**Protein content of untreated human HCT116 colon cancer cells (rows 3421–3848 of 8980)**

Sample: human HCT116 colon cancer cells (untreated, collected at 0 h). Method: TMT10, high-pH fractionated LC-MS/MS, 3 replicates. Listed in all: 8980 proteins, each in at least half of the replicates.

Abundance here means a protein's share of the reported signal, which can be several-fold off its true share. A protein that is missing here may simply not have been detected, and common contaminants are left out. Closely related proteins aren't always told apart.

| gene | protein name | share (ppm) |
| --- | --- | --- |
| PLCG2 | 1-phosphatidylinositol 4,5-bisphosphate phosphodiesterase gamma-2 | 46 |
| SRP19 | Signal recognition particle 19 kDa protein | 45 |
| MRPL45 | Large ribosomal subunit protein mL45 | 45 |
| NAA16 | N-alpha-acetyltransferase 16, NatA auxiliary subunit | 45 |
| MTX3 | Metaxin-3 | 45 |
| CTPS2 | CTP synthase 2 | 45 |
| GOSR1 | Golgi SNAP receptor complex member 1 | 45 |
| RPUSD4 | Pseudouridylate synthase RPUSD4, mitochondrial | 45 |
| DOCK9 | Dedicator of cytokinesis protein 9 | 45 |
| SSR4 | Translocon-associated protein subunit delta | 45 |
| PIN1 | Peptidyl-prolyl cis-trans isomerase NIMA-interacting 1 | 45 |
| TRAPPC6B | Trafficking protein particle complex subunit 6B | 45 |
| NUP43 | Nucleoporin Nup43 | 45 |
| ARL1 | ADP-ribosylation factor-like protein 1 | 45 |
| RHOG | Rho-related GTP-binding protein RhoG | 45 |
| NSUN4 | 5-cytosine rRNA methyltransferase NSUN4 | 45 |
| KNSTRN | Small kinetochore-associated protein | 45 |
| DCP1A | mRNA-decapping enzyme 1A | 45 |
| AKAP11 | A-kinase anchor protein 11 | 45 |
| ZFP36L1 | mRNA decay activator protein ZFP36L1 | 45 |
| NACC1 | Nucleus accumbens-associated protein 1 | 45 |
| FAM83D | Protein FAM83D | 45 |
| TPD52L1 | Tumor protein D53 | 45 |
| HRAS | GTPase HRas | 45 |
| ERCC4 | DNA repair endonuclease XPF | 45 |
| RNASEH2B | Ribonuclease H2 subunit B | 45 |
| CLPTM1 | Putative lipid scramblase CLPTM1 | 45 |
| C1orf198 | Uncharacterized protein C1orf198 | 45 |
| LMO7 | LIM domain only protein 7 | 45 |
| ATOX1 | Copper transport protein ATOX1 | 45 |
| PIP5K1A | Phosphatidylinositol 4-phosphate 5-kinase type-1 alpha | 45 |
| RIPOR1 | Rho family-interacting cell polarization regulator 1 | 45 |
| DERA | Deoxyribose-phosphate aldolase | 45 |
| PCCA | Propionyl-CoA carboxylase alpha chain, mitochondrial | 45 |
| ANAPC2 | Anaphase-promoting complex subunit 2 | 45 |
| ANKRD28 | Serine/threonine-protein phosphatase 6 regulatory ankyrin repeat subunit A | 45 |
| CISD1 | CDGSH iron-sulfur domain-containing protein 1 | 45 |
| SETD7 | Histone-lysine N-methyltransferase SETD7 | 45 |
| YJU2 | Splicing factor YJU2 | 45 |
| CTSB | Cathepsin B | 45 |
| CD320 | CD320 antigen | 45 |
| DENND4C | DENN domain-containing protein 4C | 45 |
| MINPP1 | Multiple inositol polyphosphate phosphatase 1 | 45 |
| TSC2 | Tuberin | 45 |
| JMJD6 | Bifunctional arginine demethylase and lysyl-hydroxylase JMJD6 | 45 |
| KIF3A | Kinesin-like protein KIF3A | 45 |
| MARCKSL1 | MARCKS-related protein | 45 |
| TBC1D23 | TBC1 domain family member 23 | 44 |
| PDPK1/PDPK2P | 3-phosphoinositide-dependent protein kinase 1 | 44 |
| RRAGC/RRAGD | Ras-related GTP-binding protein C | 44 |
| DNAJC10 | DnaJ homolog subfamily C member 10 | 44 |
| PLEKHA5 | Pleckstrin homology domain-containing family A member 5 | 44 |
| PSD3 | PH and SEC7 domain-containing protein 3 | 44 |
| CNNM2 | Metal transporter CNNM2 | 44 |
| QTRT2 | Queuine tRNA-ribosyltransferase accessory subunit 2 | 44 |
| CASC3 | Protein CASC3 | 44 |
| PDE4DIP | Myomegalin | 44 |
| SURF1 | Surfeit locus protein 1 | 44 |
| PRKCI | Protein kinase C iota type | 44 |
| MSTO1 | Protein misato homolog 1 | 44 |
| UFM1 | Ubiquitin-fold modifier 1 | 44 |
| TAF5 | Transcription initiation factor TFIID subunit 5 | 44 |
| MCU | Calcium uniporter protein, mitochondrial | 44 |
| ABT1 | Activator of basal transcription 1 | 44 |
| MICALL1 | MICAL-like protein 1 | 44 |
| SEL1L | Protein sel-1 homolog 1 | 44 |
| FRA10AC1 | Protein FRA10AC1 | 44 |
| GINS3 | DNA replication complex GINS protein PSF3 | 44 |
| NDUFC2/NDUFC2-KCTD14 | NADH dehydrogenase [ubiquinone] 1 subunit C2 | 44 |
| RIOK3 | Serine/threonine-protein kinase RIO3 | 44 |
| MICU1 | Calcium uptake protein 1, mitochondrial | 44 |
| DUSP12 | Dual specificity protein phosphatase 12 | 44 |
| FNTB | Protein farnesyltransferase subunit beta | 44 |
| UTP3 | Something about silencing protein 10 | 44 |
| TAB1 | TGF-beta-activated kinase 1 and MAP3K7-binding protein 1 | 44 |
| XPC | DNA repair protein complementing XP-C cells | 44 |
| UCHL3 | Ubiquitin carboxyl-terminal hydrolase isozyme L3 | 44 |
| CEP44 | Centrosomal protein of 44 kDa | 44 |
| RUSF1 | RUS family member 1 | 44 |
| FASTKD5 | FAST kinase domain-containing protein 5, mitochondrial | 44 |
| PAK1 | Serine/threonine-protein kinase PAK 1 | 44 |
| WAC | WW domain-containing adapter protein with coiled-coil | 44 |
| OCIAD2 | OCIA domain-containing protein 2 | 44 |
| SH3PXD2A | SH3 and PX domain-containing protein 2A | 44 |
| NCBP2 | Nuclear cap-binding protein subunit 2 | 44 |
| TRIM26 | Tripartite motif-containing protein 26 | 44 |
| EHD2 | EH domain-containing protein 2 | 44 |
| OARD1 | ADP-ribose glycohydrolase OARD1 | 44 |
| GUK1 | Guanylate kinase | 44 |
| DGKA | Diacylglycerol kinase alpha | 44 |
| SMARCB1 | SWI/SNF-related matrix-associated actin-dependent regulator of chromatin subfamily B member 1 | 44 |
| DDX11 | ATP-dependent DNA helicase DDX11 | 44 |
| NDUFA7 | NADH dehydrogenase [ubiquinone] 1 alpha subcomplex subunit 7 | 44 |
| CENPV | Centromere protein V | 43 |
| CETN2 | Centrin-2 | 43 |
| ZNF24 | Zinc finger protein 24 | 43 |
| UGT8 | 2-hydroxyacylsphingosine 1-beta-galactosyltransferase | 43 |
| IFI30 | Gamma-interferon-inducible lysosomal thiol reductase | 43 |
| IMP3 | U3 small nucleolar ribonucleoprotein protein IMP3 | 43 |
| BCL9L | B-cell CLL/lymphoma 9-like protein | 43 |
| PHF2 | Lysine-specific demethylase PHF2 | 43 |
| MED20 | Mediator of RNA polymerase II transcription subunit 20 | 43 |
| SNX4 | Sorting nexin-4 | 43 |
| HINT2 | Adenosine 5'-monophosphoramidase HINT2 | 43 |
| SIRPA | Tyrosine-protein phosphatase non-receptor type substrate 1 | 43 |
| ARPC1B | Actin-related protein 2/3 complex subunit 1B | 43 |
| MRPL35 | Large ribosomal subunit protein bL35m | 43 |
| NEK7 | Serine/threonine-protein kinase Nek7 | 43 |
| HEATR3 | HEAT repeat-containing protein 3 | 43 |
| POLR3D | DNA-directed RNA polymerase III subunit RPC4 | 43 |
| RIOK2 | Serine/threonine-protein kinase RIO2 | 43 |
| URGCP | Up-regulator of cell proliferation | 43 |
| TMED5 | Transmembrane emp24 domain-containing protein 5 | 43 |
| GSTM1 | Glutathione S-transferase Mu 1 | 43 |
| MTHFD2L | Bifunctional methylenetetrahydrofolate dehydrogenase/cyclohydrolase 2, mitochondrial | 43 |
| HOMER3 | Homer protein homolog 3 | 43 |
| ATP7B | Copper-transporting ATPase 2 | 43 |
| PINX1 | PIN2/TERF1-interacting telomerase inhibitor 1 | 43 |
| FAU | Ubiquitin-like FUBI-ribosomal protein eS30 fusion protein | 43 |
| NRBP1 | Nuclear receptor-binding protein | 43 |
| NUCB2 | Nucleobindin-2 | 43 |
| ORC6 | Origin recognition complex subunit 6 | 43 |
| RSU1 | Ras suppressor protein 1 | 43 |
| GLE1 | mRNA export factor GLE1 | 43 |
| STK38 | Serine/threonine-protein kinase 38 | 43 |
| POLB | DNA polymerase beta | 43 |
| EEF2K | Eukaryotic elongation factor 2 kinase | 43 |
| URI1 | Unconventional prefoldin RPB5 interactor 1 | 43 |
| ISG20L2 | Interferon-stimulated 20 kDa exonuclease-like 2 | 43 |
| ECH1 | Delta(3,5)-Delta(2,4)-dienoyl-CoA isomerase, mitochondrial | 43 |
| DNAJC16 | DnaJ homolog subfamily C member 16 | 43 |
| GGA3 | ADP-ribosylation factor-binding protein GGA3 | 43 |
| CTDSPL2 | CTD small phosphatase-like protein 2 | 43 |
| PPIL2 | RING-type E3 ubiquitin-protein ligase PPIL2 | 43 |
| PPP2R5E | Serine/threonine-protein phosphatase 2A 56 kDa regulatory subunit epsilon isoform | 43 |
| ADPRS | ADP-ribosylhydrolase ARH3 | 43 |
| ARFIP2 | Arfaptin-2 | 43 |
| RRN3 | RNA polymerase I-specific transcription initiation factor RRN3 | 43 |
| UBE2G1 | Ubiquitin-conjugating enzyme E2 G1 | 43 |
| LPCAT2 | Lysophosphatidylcholine acyltransferase 2 | 43 |
| CLSPN | Claspin | 43 |
| NUDT2 | Bis(5'-nucleosyl)-tetraphosphatase [asymmetrical] | 43 |
| DDI2 | Protein DDI1 homolog 2 | 43 |
| TAF6 | Transcription initiation factor TFIID subunit 6 | 43 |
| LSM8 | U6 snRNA-associated Sm-like protein LSm8 | 43 |
| NUDT1 | Oxidized purine nucleoside triphosphate hydrolase | 43 |
| HACL1 | 2-hydroxyacyl-CoA lyase 1 | 43 |
| AASS | Alpha-aminoadipic semialdehyde synthase, mitochondrial | 42 |
| MAN1A1 | Mannosyl-oligosaccharide 1,2-alpha-mannosidase IA | 42 |
| PIK3R2 | Phosphatidylinositol 3-kinase regulatory subunit beta | 42 |
| SMYD5 | Protein-lysine N-trimethyltransferase SMYD5 | 42 |
| WIPI2 | WD repeat domain phosphoinositide-interacting protein 2 | 42 |
| FLAD1 | FAD synthase | 42 |
| TIAM1 | Rho guanine nucleotide exchange factor TIAM1 | 42 |
| SSU72 | RNA polymerase II subunit A C-terminal domain phosphatase SSU72 | 42 |
| BBX | HMG box transcription factor BBX | 42 |
| STK26 | Serine/threonine-protein kinase 26 | 42 |
| INTS2 | Integrator complex subunit 2 | 42 |
| ARMCX3 | Armadillo repeat-containing X-linked protein 3 | 42 |
| GAA | Lysosomal alpha-glucosidase | 42 |
| CEP97 | Centrosomal protein of 97 kDa | 42 |
| HMGCL | Hydroxymethylglutaryl-CoA lyase, mitochondrial | 42 |
| MAPT | Microtubule-associated protein tau | 42 |
| SPAST | Spastin | 42 |
| BIRC2 | Baculoviral IAP repeat-containing protein 2 | 42 |
| CSNK1G3 | Casein kinase I isoform gamma-3 | 42 |
| GFM2 | Ribosome-releasing factor 2, mitochondrial | 42 |
| MAPK13 | Mitogen-activated protein kinase 13 | 42 |
| ACSF2 | Medium-chain acyl-CoA ligase ACSF2, mitochondrial | 42 |
| MADD | MAP kinase-activating death domain protein | 42 |
| NUBP2 | Cytosolic Fe-S cluster assembly factor NUBP2 | 42 |
| FBXO38 | F-box only protein 38 | 42 |
| TUBGCP4 | Gamma-tubulin complex component 4 | 42 |
| ELL | RNA polymerase II elongation factor ELL | 42 |
| MOCOS | Molybdenum cofactor sulfurase | 42 |
| PNISR | Arginine/serine-rich protein PNISR | 42 |
| EIF2B5 | Translation initiation factor eIF2B subunit epsilon | 42 |
| TTK | Dual specificity protein kinase TTK | 42 |
| VPS39 | Vam6/Vps39-like protein | 42 |
| SIRT1 | NAD-dependent protein deacetylase sirtuin-1 | 42 |
| STAT6 | Signal transducer and activator of transcription 6 | 42 |
| FSAF1 | 40S small subunit processome assembly factor 1 | 42 |
| FDX1 | Adrenodoxin, mitochondrial | 42 |
| PDLIM2 | PDZ and LIM domain protein 2 | 42 |
| HR | Lysine-specific demethylase hairless | 42 |
| NAPRT | Nicotinate phosphoribosyltransferase | 42 |
| SNTB1 | Beta-1-syntrophin | 42 |
| PPP1R2/PPP1R2B | Protein phosphatase inhibitor 2 | 42 |
| NUDCD2 | NudC domain-containing protein 2 | 42 |
| WFS1 | Wolframin | 42 |
| ACTR10 | Actin-related protein 10 | 42 |
| NAGK | N-acetyl-D-glucosamine kinase | 42 |
| MORF4L2 | Mortality factor 4-like protein 2 | 42 |
| GIT2 | ARF GTPase-activating protein GIT2 | 42 |
| GTF2H4 | General transcription factor IIH subunit 4 | 42 |
| RPS19BP1 | Active regulator of SIRT1 | 42 |
| POLR2L | DNA-directed RNA polymerases I, II, and III subunit RPABC5 | 42 |
| MTMR1 | Phosphatidylinositol-3-phosphate phosphatase MTMR1 | 42 |
| LRCH3 | DISP complex protein LRCH3 | 42 |
| SPAG1 | Sperm-associated antigen 1 | 42 |
| ACADSB | Short/branched chain specific acyl-CoA dehydrogenase, mitochondrial | 41 |
| TMBIM6 | Bax inhibitor 1 | 41 |
| LRRFIP2 | Leucine-rich repeat flightless-interacting protein 2 | 41 |
| MRPL13 | Large ribosomal subunit protein uL13m | 41 |
| POLD2 | DNA polymerase delta subunit 2 | 41 |
| TWNK | Twinkle mtDNA helicase | 41 |
| PARP14 | Protein mono-ADP-ribosyltransferase PARP14 | 41 |
| FAHD2A/FAHD2B | Oxaloacetate tautomerase FAHD2A, mitochondrial | 41 |
| DHRS4/DHRS4L2 | Dehydrogenase/reductase SDR family member 4 | 41 |
| TSEN34 | tRNA-splicing endonuclease subunit Sen34 | 41 |
| TTC19 | Tetratricopeptide repeat protein 19, mitochondrial | 41 |
| LSM7 | U6 snRNA-associated Sm-like protein LSm7 | 41 |
| TRAPPC3 | Trafficking protein particle complex subunit 3 | 41 |
| PDF | Peptide deformylase, mitochondrial | 41 |
| TMEM209 | Transmembrane protein 209 | 41 |
| UBL4A | Ubiquitin-like protein 4A | 41 |
| ACTR5 | Actin-related protein 5 | 41 |
| NUDT12 | NAD-capped RNA hydrolase NUDT12 | 41 |
| CLP1 | Polyribonucleotide 5'-hydroxyl-kinase Clp1 | 41 |
| NFAT5 | Nuclear factor of activated T-cells 5 | 41 |
| ASF1B | Histone chaperone ASF1B | 41 |
| EXOSC3 | Exosome complex component RRP40 | 41 |
| S100A14 | Protein S100-A14 | 41 |
| TUBA4A | Tubulin alpha-4A chain | 41 |
| PPP1R13L | RelA-associated inhibitor | 41 |
| MPHOSPH6 | M-phase phosphoprotein 6 | 41 |
| COL12A1 | Collagen alpha-1(XII) chain | 41 |
| CCDC9 | Coiled-coil domain-containing protein 9 | 41 |
| TBC1D24 | TBC1 domain family member 24 | 41 |
| DNAAF10 | Dynein axonemal assembly factor 10 | 41 |
| FYTTD1 | UAP56-interacting factor | 41 |
| MARS2 | Methionine--tRNA ligase, mitochondrial | 41 |
| CCNB2 | G2/mitotic-specific cyclin-B2 | 41 |
| BLTP3B | Bridge-like lipid transfer protein family member 3B | 41 |
| SH3BP4 | SH3 domain-binding protein 4 | 41 |
| CCNY | Cyclin-Y | 41 |
| PPP1CC | Serine/threonine-protein phosphatase PP1-gamma catalytic subunit | 41 |
| SOX5 | SRY-box transcription factor 5 | 41 |
| CD47 | Leukocyte surface antigen CD47 | 41 |
| DGLUCY | D-glutamate cyclase, mitochondrial | 41 |
| CFAP20 | Cilia- and flagella-associated protein 20 | 41 |
| SLC12A7 | Solute carrier family 12 member 7 | 41 |
| TMA16 | Translation machinery-associated protein 16 | 41 |
| BIN1 | Myc box-dependent-interacting protein 1 | 41 |
| GPX1 | Glutathione peroxidase 1 | 41 |
| HECTD3 | E3 ubiquitin-protein ligase HECTD3 | 40 |
| SNRPC | U1 small nuclear ribonucleoprotein C | 40 |
| CHML | Rab proteins geranylgeranyltransferase component A 2 | 40 |
| AKAP1 | A-kinase anchor protein 1, mitochondrial | 40 |
| BRF1 | Transcription factor IIIB 90 kDa subunit | 40 |
| IRF3 | Interferon regulatory factor 3 | 40 |
| PCIF1 | mRNA (2'-O-methyladenosine-N(6)-)-methyltransferase | 40 |
| HEBP2 | Heme-binding protein 2 | 40 |
| CROCC | Rootletin | 40 |
| DTD1 | D-aminoacyl-tRNA deacylase 1 | 40 |
| ODR4 | Protein odr-4 homolog | 40 |
| ZGPAT | Zinc finger CCCH-type with G patch domain-containing protein | 40 |
| NDUFAF1 | Complex I intermediate-associated protein 30, mitochondrial | 40 |
| SNAPC4 | snRNA-activating protein complex subunit 4 | 40 |
| MYO5C | Unconventional myosin-Vc | 40 |
| RANBP6 | Ran-binding protein 6 | 40 |
| ZFHX3 | Zinc finger homeobox protein 3 | 40 |
| TRIM27 | Zinc finger protein RFP | 40 |
| FAM118B | Protein FAM118B | 40 |
| CERS5 | Ceramide synthase 5 | 40 |
| POLE3 | DNA polymerase epsilon subunit 3 | 40 |
| ALKBH8 | tRNA (carboxymethyluridine(34)-5-O)-methyltransferase ALKBH8 | 40 |
| MFN1 | Mitofusin-1 | 40 |
| STK38L | Serine/threonine-protein kinase 38-like | 40 |
| FUCA1 | Tissue alpha-L-fucosidase | 40 |
| ASCC1 | Activating signal cointegrator 1 complex subunit 1 | 40 |
| DNA2 | DNA replication ATP-dependent helicase/nuclease DNA2 | 40 |
| PRPF39 | Pre-mRNA-processing factor 39 | 40 |
| ELMOD2 | ELMO domain-containing protein 2 | 40 |
| EXOC6B | Exocyst complex component 6B | 40 |
| CLEC16A | Protein CLEC16A | 40 |
| NTMT1 | N-terminal Xaa-Pro-Lys N-methyltransferase 1 | 40 |
| SMURF2 | E3 ubiquitin-protein ligase SMURF2 | 40 |
| LGALS8 | Galectin-8 | 40 |
| TXNRD2 | Thioredoxin reductase 2, mitochondrial | 40 |
| CTSL | Procathepsin L | 40 |
| MRI1 | Methylthioribose-1-phosphate isomerase | 40 |
| GET4 | Golgi to ER traffic protein 4 homolog | 40 |
| CTH | Cystathionine gamma-lyase | 40 |
| TOP3B | DNA topoisomerase 3-beta-1 | 40 |
| TIMM21 | Mitochondrial import inner membrane translocase subunit Tim21 | 40 |
| RSBN1 | Lysine-specific demethylase 9 | 40 |
| PEX19/DCAF8 | Peroxisomal biogenesis factor 19 | 40 |
| HDAC6 | Protein deacetylase HDAC6 | 40 |
| H0YC42 | Tumor protein D52 | 40 |
| TSTD1 | Thiosulfate:glutathione sulfurtransferase | 40 |
| PISD | Phosphatidylserine decarboxylase proenzyme, mitochondrial | 40 |
| MTRR | Methionine synthase reductase | 40 |
| SFXN3 | Sideroflexin-3 | 40 |
| AVEN | Cell death regulator Aven | 40 |
| MAP4K5 | Mitogen-activated protein kinase kinase kinase kinase 5 | 40 |
| SQOR | Sulfide:quinone oxidoreductase, mitochondrial | 40 |
| ERLEC1 | Endoplasmic reticulum lectin 1 | 40 |
| TCF7L2 | Transcription factor 7-like 2 | 40 |
| PIP4K2B | Phosphatidylinositol 5-phosphate 4-kinase type-2 beta | 40 |
| DPP7 | Dipeptidyl peptidase 2 | 40 |
| LRATD2 | Protein LRATD2 | 40 |
| INTS14 | Integrator complex subunit 14 | 40 |
| TGFB1 | Transforming growth factor beta-1 proprotein | 40 |
| MYO19 | Unconventional myosin-XIX | 40 |
| VRK2 | Serine/threonine-protein kinase VRK2 | 39 |
| COA6 | Cytochrome c oxidase assembly factor 6 homolog | 39 |
| CBR1 | Carbonyl reductase [NADPH] 1 | 39 |
| NFYC | Nuclear transcription factor Y subunit gamma | 39 |
| CNPY3 | Protein canopy homolog 3 | 39 |
| ZNFX1 | NFX1-type zinc finger-containing protein 1 | 39 |
| ZNF217 | Zinc finger protein 217 | 39 |
| RIDA | 2-iminobutanoate/2-iminopropanoate deaminase | 39 |
| PIK3CB | Phosphatidylinositol 4,5-bisphosphate 3-kinase catalytic subunit beta isoform | 39 |
| DDX28 | Probable ATP-dependent RNA helicase DDX28 | 39 |
| SBF1 | Myotubularin-related protein 5 | 39 |
| EI24 | Etoposide-induced protein 2.4 homolog | 39 |
| PDCD2L | Programmed cell death protein 2-like | 39 |
| ARL2 | ADP-ribosylation factor-like protein 2 | 39 |
| GNA13 | Guanine nucleotide-binding protein subunit alpha-13 | 39 |
| PYROXD1 | Pyridine nucleotide-disulfide oxidoreductase domain-containing protein 1 | 39 |
| MTX2 | Metaxin-2 | 39 |
| ZNF609 | Zinc finger protein 609 | 39 |
| GMPPB | Mannose-1-phosphate guanylyltransferase catalytic subunit beta | 39 |
| PRKRA | Interferon-inducible double-stranded RNA-dependent protein kinase activator A | 39 |
| BUB1 | Mitotic checkpoint serine/threonine-protein kinase BUB1 | 39 |
| USP13 | Ubiquitin carboxyl-terminal hydrolase 13 | 39 |
| SDC4 | Syndecan-4 | 39 |
| PARP2 | Poly [ADP-ribose] polymerase 2 | 39 |
| ARL6IP5 | PRA1 family protein 3 | 39 |
| ADD1 | Alpha-adducin | 39 |
| IFT74 | Intraflagellar transport protein 74 homolog | 39 |
| RRAGA | Ras-related GTP-binding protein A | 39 |
| MACIR | Macrophage immunometabolism regulator | 39 |
| NDUFS5 | NADH dehydrogenase [ubiquinone] iron-sulfur protein 5 | 39 |
| BCL10 | B-cell lymphoma/leukemia 10 | 39 |
| MAPKAPK3 | MAP kinase-activated protein kinase 3 | 39 |
| PTGR1 | Prostaglandin reductase 1 | 39 |
| CPNE7 | Copine-7 | 39 |
| GCA | Grancalcin | 39 |
| EMC10 | ER membrane protein complex subunit 10 | 39 |
| STRN4 | Striatin-4 | 39 |
| DCUN1D1 | DCN1-like protein 1 | 39 |
| RPAP1 | RNA polymerase II-associated protein 1 | 39 |
| TMEM11 | Transmembrane protein 11, mitochondrial | 39 |
| UHRF2 | E3 ubiquitin-protein ligase UHRF2 | 39 |
| ACBD6 | Acyl-CoA-binding domain-containing protein 6 | 39 |
| MTCH1 | Mitochondrial carrier homolog 1 | 39 |
| QKI | KH domain-containing RNA-binding protein QKI | 39 |
| INTS11 | Integrator complex subunit 11 | 39 |
| ATP6V1G1 | V-type proton ATPase subunit G 1 | 39 |
| NDUFA12 | NADH dehydrogenase [ubiquinone] 1 alpha subcomplex subunit 12 | 39 |
| N4BP1 | NEDD4-binding protein 1 | 39 |
| EGLN1 | Egl nine homolog 1 | 39 |
| BCL2L13 | Bcl-2-like protein 13 | 39 |
| EIF4ENIF1 | Eukaryotic translation initiation factor 4E transporter | 39 |
| POP4 | Ribonuclease P protein subunit p29 | 39 |
| ATG7 | Ubiquitin-like modifier-activating enzyme ATG7 | 38 |
| IBTK | Inhibitor of Bruton tyrosine kinase | 38 |
| CCNH | Cyclin-H | 38 |
| PHF23 | PHD finger protein 23 | 38 |
| SLC44A2 | Choline transporter-like protein 2 | 38 |
| IRF2BP2 | Interferon regulatory factor 2-binding protein 2 | 38 |
| ALG1 | Chitobiosyldiphosphodolichol beta-mannosyltransferase | 38 |
| RABGEF1 | Rab5 GDP/GTP exchange factor | 38 |
| MCC | Colorectal mutant cancer protein | 38 |
| ANO6 | Anoctamin-6 | 38 |
| ASB6 | Ankyrin repeat and SOCS box protein 6 | 38 |
| UQCR10 | Cytochrome b-c1 complex subunit 9 | 38 |
| UBR3 | E3 ubiquitin-protein ligase UBR3 | 38 |
| GLA | Alpha-galactosidase A | 38 |
| STIM1 | Stromal interaction molecule 1 | 38 |
| RPUSD3 | Mitochondrial mRNA pseudouridine synthase RPUSD3 | 38 |
| EPB41L1 | Band 4.1-like protein 1 | 38 |
| TRIM16 | Tripartite motif-containing protein 16 | 38 |
| DNAJA4 | DnaJ homolog subfamily A member 4 | 38 |
| NUMB | Protein numb homolog | 38 |
| LPP | Lipoma-preferred partner | 38 |
| FAM114A1 | Protein NOXP20 | 38 |
| DPH6 | Diphthine--ammonia ligase | 38 |
| GALK1 | Galactokinase | 38 |
| TP53RK | EKC/KEOPS complex subunit TP53RK | 38 |
| NFX1 | Transcriptional repressor NF-X1 | 38 |
| JUNB | Transcription factor JunB | 38 |
| ZYG11B | Protein zyg-11 homolog B | 38 |
| PMVK | Phosphomevalonate kinase | 38 |
| PEX14 | Peroxisomal membrane protein PEX14 | 38 |
| TGS1 | Trimethylguanosine synthase | 38 |
| NDE1 | Nuclear distribution protein nudE homolog 1 | 38 |
| NECAP2 | Adaptin ear-binding coat-associated protein 2 | 38 |
| PRPF38A | Pre-mRNA-splicing factor 38A | 38 |
| EIF1AD | Probable RNA-binding protein EIF1AD | 38 |
| MED8 | Mediator of RNA polymerase II transcription subunit 8 | 38 |
| CHD7 | Chromodomain-helicase-DNA-binding protein 7 | 38 |
| STIM2 | Stromal interaction molecule 2 | 38 |
| CDKAL1 | Threonylcarbamoyladenosine tRNA methylthiotransferase | 38 |
| NUDT16L1 | Tudor-interacting repair regulator protein | 38 |
| KTI12 | Protein KTI12 homolog | 38 |
| BLOC1S6 | Biogenesis of lysosome-related organelles complex 1 subunit 6 | 38 |
| MRGBP | MRG/MORF4L-binding protein | 38 |
| ARIH2 | E3 ubiquitin-protein ligase ARIH2 | 38 |
| IMPACT | Protein IMPACT | 38 |
| KANK1 | KN motif and ankyrin repeat domain-containing protein 1 | 38 |
| LRRC42 | Leucine-rich repeat-containing protein 42 | 38 |
| RIN1 | Ras and Rab interactor 1 | 38 |
| AURKB | Aurora kinase B | 38 |
| SYNE1 | Nesprin-1 | 38 |
| OCLN | Occludin | 38 |
| CUL7 | Cullin-7 | 38 |
| RASA3 | Ras GTPase-activating protein 3 | 38 |
| MLH1 | DNA mismatch repair protein Mlh1 | 38 |
| PDCD2 | Programmed cell death protein 2 | 38 |
| MRPS24 | Small ribosomal subunit protein uS3m | 38 |
| AGPAT5 | 1-acyl-sn-glycerol-3-phosphate acyltransferase epsilon | 38 |
| PLOD2 | Procollagen-lysine,2-oxoglutarate 5-dioxygenase 2 | 38 |
| TAOK2 | Serine/threonine-protein kinase TAO2 | 38 |
| DDHD1 | Phospholipase DDHD1 | 38 |
| DNPH1 | 5-hydroxymethyl-dUMP N-hydrolase | 37 |
| MOSPD2 | Motile sperm domain-containing protein 2 | 37 |
| TRMU | Mitochondrial tRNA-specific 2-thiouridylase 1 | 37 |
| FER | Tyrosine-protein kinase Fer | 37 |
| ESPL1 | Separin | 37 |
| TSPYL1 | Testis-specific Y-encoded-like protein 1 | 37 |
| AFG2B | ATPase family gene 2 protein homolog B | 37 |
| RIPK2 | Receptor-interacting serine/threonine-protein kinase 2 | 37 |
| CRLF3 | Cytokine receptor-like factor 3 | 37 |
| MMGT1 | ER membrane protein complex subunit 5 | 37 |
| TTI2 | TELO2-interacting protein 2 | 37 |